**Homo sapiens BICDL1 (BICD family-like cargo adapter 1)**

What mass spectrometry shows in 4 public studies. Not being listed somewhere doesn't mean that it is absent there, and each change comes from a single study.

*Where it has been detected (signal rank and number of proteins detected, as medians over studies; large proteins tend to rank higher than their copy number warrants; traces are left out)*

infected red blood cells (Plasmodium falciparum with Homo sapiens); rank 570 of 1900 (1 study)

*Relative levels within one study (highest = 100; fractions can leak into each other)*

HCC1937 cells 100, SUM185PE cells 99, MDA-MB-468 cells 66, MDA-MB-453 cells 48, down to HCC2157 cells 39
P12-ICHIKAWA cells 100, BE-13 cells 80, COG-LL-317 cells 69, HPB-ALL cells 67, down to REH cells 16

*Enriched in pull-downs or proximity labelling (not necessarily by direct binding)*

AFG3L2-His pull-down vs cells without His-tagged bait, in anti-His pull-downs from human HEK293T Flp-In T-REx cells after DSP cross-linking and digitonin lysis: 3.4× (n=4)